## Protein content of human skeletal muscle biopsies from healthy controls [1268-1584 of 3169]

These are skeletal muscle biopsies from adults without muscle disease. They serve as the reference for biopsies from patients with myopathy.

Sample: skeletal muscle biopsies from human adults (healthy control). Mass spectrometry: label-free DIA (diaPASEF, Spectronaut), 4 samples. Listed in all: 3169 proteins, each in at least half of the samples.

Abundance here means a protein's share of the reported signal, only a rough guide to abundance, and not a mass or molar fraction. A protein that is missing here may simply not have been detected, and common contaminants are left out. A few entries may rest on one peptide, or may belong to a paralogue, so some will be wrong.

NUDT21 (Cleavage and polyadenylation specificity factor subunit 5): 26 ppm; HLA-DRB1 (HLA class II histocompatibility antigen, DRB1 beta chain): 25 ppm; RPS24 (Small ribosomal subunit protein eS24): 25 ppm; SET (Protein SET): 25 ppm; SLIRP (SRA stem-loop-interacting RNA-binding protein, mitochondrial): 25 ppm; RAB6A (Ras-related protein Rab-6A): 25 ppm; NONO (Non-POU domain-containing octamer-binding protein): 25 ppm; EIF4A1 (Eukaryotic initiation factor 4A-I): 25 ppm; CSNK2A1 (Casein kinase II subunit alpha): 25 ppm; TFAM (Transcription factor A, mitochondrial): 25 ppm; SEPTIN1 (Septin-1): 25 ppm; NMT1 (Glycylpeptide N-tetradecanoyltransferase 1): 25 ppm; UQCRH (Cytochrome b-c1 complex subunit 6, mitochondrial): 25 ppm; EPB41 (Protein 4.1): 25 ppm; MTCH2 (Mitochondrial carrier homolog 2): 25 ppm; LNPEP (Leucyl-cystinyl aminopeptidase): 25 ppm; PPP1R2 (Protein phosphatase inhibitor 2): 25 ppm; HNRNPA0 (Heterogeneous nuclear ribonucleoprotein A0): 25 ppm; COQ10A (Coenzyme Q-binding protein COQ10 homolog A, mitochondrial): 25 ppm; IGKV3-7 (Probable non-functional immunoglobulin kappa variable 3-7): 25 ppm.
PAFAH1B3 (Platelet-activating factor acetylhydrolase IB subunit alpha1): 25 ppm; RPS26 (Small ribosomal subunit protein eS26): 25 ppm; MAPRE3 (Microtubule-associated protein RP/EB family member 3): 25 ppm; ANP32A (Acidic leucine-rich nuclear phosphoprotein 32 family member A): 25 ppm; G3BP1 (Ras GTPase-activating protein-binding protein 1): 25 ppm; PRMT5 (Protein arginine N-methyltransferase 5): 25 ppm; HNRNPH3 (Heterogeneous nuclear ribonucleoprotein H3): 25 ppm; LRRC59 (Leucine-rich repeat-containing protein 59): 25 ppm; CBR3 (Carbonyl reductase [NADPH] 3): 25 ppm; VPS35 (Vacuolar protein sorting-associated protein 35): 25 ppm; EPDR1 (Mammalian ependymin-related protein 1): 25 ppm; COPB2 (Coatomer subunit beta'): 24 ppm; RMDN1 (Regulator of microtubule dynamics protein 1): 24 ppm; KHDRBS1 (KH domain-containing, RNA-binding, signal transduction-associated protein 1): 24 ppm; NDUFC2 (NADH dehydrogenase [ubiquinone] 1 subunit C2): 24 ppm; COPS5 (COP9 signalosome complex subunit 5): 24 ppm; TRIM25 (E3 ubiquitin/ISG15 ligase TRIM25): 24 ppm; SCP2 (Sterol carrier protein 2): 24 ppm; EIF3K (Eukaryotic translation initiation factor 3 subunit K): 24 ppm; PPP1R1A (Protein phosphatase 1 regulatory subunit 1A): 24 ppm.
PURA (Transcriptional activator protein Pur-alpha): 24 ppm; GNA11 (Guanine nucleotide-binding protein subunit alpha-11): 24 ppm; SIRT5 (NAD-dependent protein deacylase sirtuin-5, mitochondrial): 24 ppm; COPS8 (COP9 signalosome complex subunit 8): 24 ppm; EIF4G2 (Eukaryotic translation initiation factor 4 gamma 2): 24 ppm; TPD52L2 (Tumor protein D54): 24 ppm; CUL2 (Cullin-2): 24 ppm; NDUFB5 (NADH dehydrogenase [ubiquinone] 1 beta subcomplex subunit 5, mitochondrial): 24 ppm; SRP14 (Signal recognition particle 14 kDa protein): 24 ppm; B4DLN1 (cDNA FLJ60124, highly similar to Mitochondrial dicarboxylate carrier): 24 ppm; MAP2K1 (Dual specificity mitogen-activated protein kinase kinase 1): 24 ppm; ACOT13 (Acyl-coenzyme A thioesterase 13): 23 ppm; SQOR (Sulfide:quinone oxidoreductase, mitochondrial): 23 ppm; GSS (Glutathione synthetase): 23 ppm; H1-10 (Histone H1.10): 23 ppm; RCN1 (Reticulocalbin-1): 23 ppm; DCTN3 (Dynactin subunit 3): 23 ppm; PGRMC1 (Membrane-associated progesterone receptor component 1): 23 ppm; TNPO1 (Transportin-1): 23 ppm; NXN (Nucleoredoxin): 23 ppm.
CD34 (Hematopoietic progenitor cell antigen CD34): 23 ppm; SH3GLB2 (Endophilin-B2): 23 ppm; LPP (Lipoma-preferred partner): 23 ppm; STRN3 (Striatin-3): 23 ppm; ELAVL1 (ELAV-like protein 1): 23 ppm; RAD23A (UV excision repair protein RAD23 homolog A): 23 ppm; ADI1 (Acireductone dioxygenase): 23 ppm; PAICS (Bifunctional phosphoribosylaminoimidazole carboxylase/phosphoribosylaminoimidazole succinocarboxamide synthetase): 23 ppm; STX4 (Syntaxin-4): 23 ppm; MAPK14 (Mitogen-activated protein kinase 14): 23 ppm; OXCT1 (Succinyl-CoA:3-ketoacid coenzyme A transferase 1, mitochondrial): 23 ppm; OSBP (Oxysterol-binding protein 1): 23 ppm; IPO7 (Importin-7): 23 ppm; RPL19 (Large ribosomal subunit protein eL19): 23 ppm; UBE2I (SUMO-conjugating enzyme UBC9): 23 ppm; TPR (Nucleoprotein TPR): 23 ppm; OPLAH (5-oxoprolinase): 23 ppm; EIF3G (Eukaryotic translation initiation factor 3 subunit G): 23 ppm; LASP1 (LIM and SH3 domain protein 1): 22 ppm; COPG1 (Coatomer subunit gamma-1): 22 ppm.
CMA1 (Chymase): 22 ppm; FBLN1 (Fibulin-1): 22 ppm; MAPK3 (Mitogen-activated protein kinase 3): 22 ppm; CZIB (CXXC motif containing zinc binding protein): 22 ppm; TPP2 (Tripeptidyl-peptidase 2): 22 ppm; EIF4E (Eukaryotic translation initiation factor 4E): 22 ppm; VPS26A (Vacuolar protein sorting-associated protein 26A): 22 ppm; HMCN2 (Hemicentin-2): 22 ppm; UBA6 (Ubiquitin-like modifier-activating enzyme 6): 22 ppm; LETM1 (Mitochondrial proton/calcium exchanger protein): 22 ppm; UBXN6 (UBX domain-containing protein 6): 22 ppm; PCYT1A (Choline-phosphate cytidylyltransferase A): 22 ppm; APPL1 (DCC-interacting protein 13-alpha): 22 ppm; RTCA (RNA 3'-terminal phosphate cyclase): 22 ppm; LRPAP1 (Alpha-2-macroglobulin receptor-associated protein): 22 ppm; RALB (Ras-related protein Ral-B): 22 ppm; RPL21 (Large ribosomal subunit protein eL21): 22 ppm; SUB1 (Activated RNA polymerase II transcriptional coactivator p15): 22 ppm; NDUFA6 (NADH dehydrogenase [ubiquinone] 1 alpha subcomplex subunit 6): 22 ppm; TBC1D17 (TBC1 domain family member 17): 22 ppm.
MARS1 (Methionine--tRNA ligase, cytoplasmic): 22 ppm; TARDBP (TAR DNA-binding protein 43): 22 ppm; COQ7 (NADPH-dependent 3-demethoxyubiquinone 3-hydroxylase, mitochondrial): 22 ppm; RPS23 (Small ribosomal subunit protein uS12): 22 ppm; NQO2 (Ribosyldihydronicotinamide dehydrogenase [quinone]): 22 ppm; RASA4B/RASA4 (Ras GTPase-activating protein 4B): 22 ppm; ABCE1 (ATP-binding cassette sub-family E member 1): 22 ppm; BPGM (Bisphosphoglycerate mutase): 22 ppm; MYOC (Myocilin): 22 ppm; HBG2 (Hemoglobin subunit gamma-2): 22 ppm; EIF3H (Eukaryotic translation initiation factor 3 subunit H): 22 ppm; IGHV3-30/IGHV3-30-5 (Immunoglobulin heavy variable 3-30): 22 ppm; RHOA (Transforming protein RhoA): 22 ppm; ANK2 (Ankyrin-2): 22 ppm; THY1 (Thy-1 membrane glycoprotein): 22 ppm; APMAP (Adipocyte plasma membrane-associated protein): 22 ppm; DYNC1LI1 (Cytoplasmic dynein 1 light intermediate chain 1): 22 ppm; METTL26 (Methyltransferase-like 26): 21 ppm; ARPC2 (Actin-related protein 2/3 complex subunit 2): 21 ppm; CPPED1 (Serine/threonine-protein phosphatase CPPED1): 21 ppm.
AHSA1 (Activator of 90 kDa heat shock protein ATPase homolog 1): 21 ppm; EIF5B (Eukaryotic translation initiation factor 5B): 21 ppm; SQSTM1 (Sequestosome-1): 21 ppm; STEAP4 (Metalloreductase STEAP4): 21 ppm; FKBP2 (Peptidyl-prolyl cis-trans isomerase FKBP2): 21 ppm; ISOC1 (Isochorismatase domain-containing protein 1): 21 ppm; S100A8 (Protein S100-A8): 21 ppm; ABLIM1 (Actin-binding LIM protein 1): 21 ppm; ECHDC1 (Ethylmalonyl-CoA decarboxylase): 21 ppm; TMX4 (Thioredoxin-related transmembrane protein 4): 21 ppm; PCCB (Propionyl-CoA carboxylase beta chain, mitochondrial): 21 ppm; BANF1 (Barrier-to-autointegration factor): 21 ppm; CD44 (CD44 antigen): 21 ppm; HNRNPDL (Heterogeneous nuclear ribonucleoprotein D-like): 21 ppm; AKAP12 (A-kinase anchor protein 12): 21 ppm; TMEM143 (Transmembrane protein 143): 21 ppm; GPC1 (Glypican-1): 21 ppm; EML1 (Echinoderm microtubule-associated protein-like 1): 21 ppm; PBDC1 (Protein PBDC1): 21 ppm; FAM162A (Protein FAM162A): 21 ppm.
PDXK (Pyridoxal kinase): 21 ppm; RRBP1 (Ribosome-binding protein 1): 21 ppm; MAPRE1 (Microtubule-associated protein RP/EB family member 1): 21 ppm; PMPCA (Mitochondrial-processing peptidase subunit alpha): 21 ppm; GCLM (Glutamate--cysteine ligase regulatory subunit): 21 ppm; FUBP1 (Far upstream element-binding protein 1): 21 ppm; EIF3I (Eukaryotic translation initiation factor 3 subunit I): 21 ppm; IMPA2 (Inositol monophosphatase 2): 21 ppm; HSD17B12 (Very-long-chain 3-oxoacyl-CoA reductase): 21 ppm; PSMD14 (26S proteasome non-ATPase regulatory subunit 14): 21 ppm; SHMT2 (Serine hydroxymethyltransferase, mitochondrial): 21 ppm; UBR4 (E3 ubiquitin-protein ligase UBR4): 20 ppm; RPL23 (Large ribosomal subunit protein uL14): 20 ppm; NCEH1 (Neutral cholesterol ester hydrolase 1): 20 ppm; HMGB2 (High mobility group protein B2): 20 ppm; UBAC1 (Ubiquitin-associated domain-containing protein 1): 20 ppm; ASPH (Aspartyl/asparaginyl beta-hydroxylase): 20 ppm; IGHV3-7 (Immunoglobulin heavy variable 3-7): 20 ppm; LNPK (Endoplasmic reticulum junction formation protein lunapark): 20 ppm; EFHD1 (EF-hand domain-containing protein D1): 20 ppm.
PPA2 (Inorganic pyrophosphatase 2, mitochondrial): 20 ppm; FAM120A (Constitutive coactivator of PPAR-gamma-like protein 1): 20 ppm; NUCB1 (Nucleobindin-1): 20 ppm; SEC23A (Protein transport protein Sec23A): 20 ppm; FKBP15 (FK506-binding protein 15): 20 ppm; SMTN (Smoothelin): 20 ppm; MTPN (Myotrophin): 20 ppm; PRKDC (DNA-dependent protein kinase catalytic subunit): 20 ppm; NDUFB2 (NADH dehydrogenase [ubiquinone] 1 beta subcomplex subunit 2, mitochondrial): 20 ppm; MYL9 (Myosin regulatory light polypeptide 9): 20 ppm; MRPS22 (Small ribosomal subunit protein mS22): 20 ppm; PPP5C (Serine/threonine-protein phosphatase 5): 20 ppm; DSTN (Destrin): 20 ppm; WDR77 (Methylosome protein WDR77): 20 ppm; ACTR2 (Actin-related protein 2): 19 ppm; SUMO3/SUMO2/SUMO4 (Small ubiquitin-related modifier 3): 19 ppm; SOD3 (Extracellular superoxide dismutase [Cu-Zn]): 19 ppm; PPM1B (Protein phosphatase 1B): 19 ppm; TMEM109 (Voltage-gated monoatomic cation channel TMEM109): 19 ppm; ARMT1 (Damage-control phosphatase ARMT1): 19 ppm.
PPM1A (Protein phosphatase 1A): 19 ppm; NPEPL1 (Probable aminopeptidase NPEPL1): 19 ppm; IGKV2D-28 (Immunoglobulin kappa variable 2D-28): 19 ppm; CHMP4B (Charged multivesicular body protein 4b): 19 ppm; PALMD (Palmdelphin): 19 ppm; NUDC (Nuclear migration protein nudC): 19 ppm; UBQLN1 (Ubiquilin-1): 19 ppm; DHRS4 (Dehydrogenase/reductase SDR family member 4): 19 ppm; SRSF7 (Serine/arginine-rich splicing factor 7): 19 ppm; SRI (Sorcin): 19 ppm; CTTN (Src substrate cortactin): 19 ppm; HNRNPUL2 (Heterogeneous nuclear ribonucleoprotein U-like protein 2): 19 ppm; LCMT1 (Leucine carboxyl methyltransferase 1): 19 ppm; MLEC (Malectin): 19 ppm; DYNC1LI2 (Cytoplasmic dynein 1 light intermediate chain 2): 19 ppm; SBDS (Ribosome maturation protein SBDS): 19 ppm; TMSB4X (Thymosin beta-4): 19 ppm; PPP2R5A (Serine/threonine-protein phosphatase 2A 56 kDa regulatory subunit alpha isoform): 19 ppm; MMUT (Methylmalonyl-CoA mutase, mitochondrial): 19 ppm; CTBP1 (C-terminal-binding protein 1): 19 ppm.
TPSB2/TPSAB1 (Tryptase beta-2): 19 ppm; RPA3 (Replication protein A 14 kDa subunit): 19 ppm; MTX1 (Metaxin-1): 19 ppm; LSS (Lanosterol synthase): 19 ppm; EPB41L2 (Band 4.1-like protein 2): 19 ppm; MCAM (Cell surface glycoprotein MUC18): 18 ppm; CD59 (CD59 glycoprotein): 18 ppm; TMCO1 (Calcium load-activated calcium channel): 18 ppm; CLIC4 (Chloride intracellular channel protein 4): 18 ppm; EIF1AY/EIF1AX (Eukaryotic translation initiation factor 1A, Y-chromosomal): 18 ppm; HINT3 (Adenosine 5'-monophosphoramidase HINT3): 18 ppm; HDDC2 (5'-deoxynucleotidase HDDC2): 18 ppm; PSMD5 (26S proteasome non-ATPase regulatory subunit 5): 18 ppm; TIMP3 (Metalloproteinase inhibitor 3): 18 ppm; NEK7 (Serine/threonine-protein kinase Nek7): 18 ppm; IMPA1 (Inositol monophosphatase 1): 18 ppm; SNF8 (Vacuolar-sorting protein SNF8): 18 ppm; EIF2A (Eukaryotic translation initiation factor 2A): 18 ppm; HSPH1 (Heat shock protein 105 kDa): 18 ppm; DENR (Density-regulated protein): 18 ppm.
EEF1B2 (Elongation factor 1-beta): 18 ppm; ENOPH1 (Enolase-phosphatase E1): 18 ppm; PSMB8 (Proteasome subunit beta type-8): 18 ppm; TSFM (Elongation factor Ts, mitochondrial): 18 ppm; CAVIN3 (Caveolae-associated protein 3): 18 ppm; RCN2 (Reticulocalbin-2): 18 ppm; HOMER1 (Homer protein homolog 1): 18 ppm; TMEM126A (Transmembrane protein 126A): 18 ppm; SYNJ2BP (Synaptojanin-2-binding protein): 18 ppm; PTRHD1 (Putative peptidyl-tRNA hydrolase PTRHD1): 18 ppm; DST (Dystonin): 18 ppm; NRAS (GTPase NRas): 18 ppm; TMED9 (Transmembrane emp24 domain-containing protein 9): 18 ppm; DBNL (Drebrin-like protein): 18 ppm; AMBP (Protein AMBP): 18 ppm; RBM24/RBM38 (RNA-binding protein 24): 18 ppm; DUSP29 (Dual specificity phosphatase 29): 18 ppm; LYZ (Lysozyme C): 18 ppm; RPL10 (Large ribosomal subunit protein uL16): 18 ppm; EPS15L1 (Epidermal growth factor receptor substrate 15-like 1): 18 ppm.
FXN (Frataxin, mitochondrial): 18 ppm; DNAJA4 (DnaJ homolog subfamily A member 4): 18 ppm; PCCA (Propionyl-CoA carboxylase alpha chain, mitochondrial): 17 ppm; GAA (Lysosomal alpha-glucosidase): 17 ppm; SDR39U1 (Epimerase family protein SDR39U1): 17 ppm; EIF2S2 (Eukaryotic translation initiation factor 2 subunit 2): 17 ppm; DAD1 (Dolichyl-diphosphooligosaccharide--protein glycosyltransferase subunit DAD1): 17 ppm; CCS (Copper chaperone for superoxide dismutase): 17 ppm; CLASP2 (CLIP-associating protein 2): 17 ppm; FNTA (Protein farnesyltransferase/geranylgeranyltransferase type-1 subunit alpha): 17 ppm; UBXN1 (UBX domain-containing protein 1): 17 ppm; IBA57 (Iron-sulfur cluster assembly factor IBA57, mitochondrial): 17 ppm; YWHAQ (14-3-3 protein theta): 17 ppm; PFDN6 (Prefoldin subunit 6): 17 ppm; LARS1 (Leucine--tRNA ligase, cytoplasmic): 17 ppm; METAP2 (Methionine aminopeptidase 2): 17 ppm; SPRYD4 (SPRY domain-containing protein 4): 17 ppm; PSMD9 (26S proteasome non-ATPase regulatory subunit 9): 17 ppm; PLPBP (Pyridoxal phosphate homeostasis protein): 17 ppm; YKT6 (Synaptobrevin homolog YKT6): 17 ppm.
SLC25A20 (Mitochondrial carnitine/acylcarnitine carrier protein): 17 ppm; PPP3CB (Serine/threonine-protein phosphatase 2B catalytic subunit beta isoform): 17 ppm; MPP1 (55 kDa erythrocyte membrane protein): 17 ppm; ALYREF (THO complex subunit 4): 17 ppm; HBS1L (HBS1-like protein): 17 ppm; PPP1CA (Serine/threonine-protein phosphatase PP1-alpha catalytic subunit): 17 ppm; TMED4 (Transmembrane emp24 domain-containing protein 4): 17 ppm; EMD (Emerin): 17 ppm; PTBP1 (Polypyrimidine tract-binding protein 1): 17 ppm; LSM3 (U6 snRNA-associated Sm-like protein LSm3): 17 ppm; ILF2 (Interleukin enhancer-binding factor 2): 17 ppm; PPP2R5D (Serine/threonine-protein phosphatase 2A 56 kDa regulatory subunit delta isoform): 17 ppm; SERBP1 (SERPINE1 mRNA-binding protein 1): 17 ppm; USP15 (Ubiquitin carboxyl-terminal hydrolase 15): 17 ppm; LMOD1 (Leiomodin-1): 17 ppm; SCFD1 (Sec1 family domain-containing protein 1): 17 ppm; MDP1 (Magnesium-dependent phosphatase 1): 17 ppm; TACC2 (Transforming acidic coiled-coil-containing protein 2): 17 ppm; AKAP1 (A-kinase anchor protein 1, mitochondrial): 17 ppm; PLP2 (Proteolipid protein 2): 17 ppm.
HSD17B8 ((3R)-3-hydroxyacyl-CoA dehydrogenase): 17 ppm; EIF2B3 (Translation initiation factor eIF2B subunit gamma): 16 ppm; TBCB (Tubulin-folding cofactor B): 16 ppm; SCRN3 (Secernin-3): 16 ppm; ATP2B4 (Plasma membrane calcium-transporting ATPase 4): 16 ppm; CAST (Calpain inhibitor): 16 ppm; CARM1 (Histone-arginine methyltransferase CARM1): 16 ppm; AHCYL2 (Adenosylhomocysteinase 3): 16 ppm; BCKDHA (2-oxoisovalerate dehydrogenase subunit alpha, mitochondrial): 16 ppm; NDUFAF2 (NADH dehydrogenase [ubiquinone] 1 alpha subcomplex assembly factor 2): 16 ppm; MRPL46 (Large ribosomal subunit protein mL46): 16 ppm; LACTB2 (Endoribonuclease LACTB2): 16 ppm; RPL18A (Large ribosomal subunit protein eL20): 16 ppm; LAMTOR3 (Ragulator complex protein LAMTOR3): 16 ppm; PSMB9 (Proteasome subunit beta type-9): 16 ppm; EMC1 (ER membrane protein complex subunit 1): 16 ppm; PMPCB (Mitochondrial-processing peptidase subunit beta): 16 ppm; CRIP1 (Cysteine-rich protein 1): 16 ppm; PLIN2 (Perilipin-2): 16 ppm; PTCD3 (Small ribosomal subunit protein mS39): 16 ppm.
ME2 (NAD-dependent malic enzyme, mitochondrial): 16 ppm; SNU13 (NHP2-like protein 1): 16 ppm; BDH1 (D-beta-hydroxybutyrate dehydrogenase, mitochondrial): 16 ppm; LPCAT3 (Lysophospholipid acyltransferase 5): 16 ppm; RPS17 (Small ribosomal subunit protein eS17): 16 ppm; FMOD (Fibromodulin): 16 ppm; SNRPGP15/SNRPG (Putative small nuclear ribonucleoprotein G-like protein 15): 16 ppm; UBA3 (NEDD8-activating enzyme E1 catalytic subunit): 16 ppm; SNRPD2 (Small nuclear ribonucleoprotein Sm D2): 16 ppm; SCO1 (Protein SCO1 homolog, mitochondrial): 16 ppm; BAG2 (BAG family molecular chaperone regulator 2): 16 ppm; MGLL (Monoglyceride lipase): 16 ppm; ARHGEF7 (Rho guanine nucleotide exchange factor 7): 16 ppm; AK4 (Adenylate kinase 4, mitochondrial): 16 ppm; LYPLA1 (Acyl-protein thioesterase 1): 16 ppm; MTAP (S-methyl-5'-thioadenosine phosphorylase): 16 ppm; GGCT (Gamma-glutamylcyclotransferase): 15 ppm.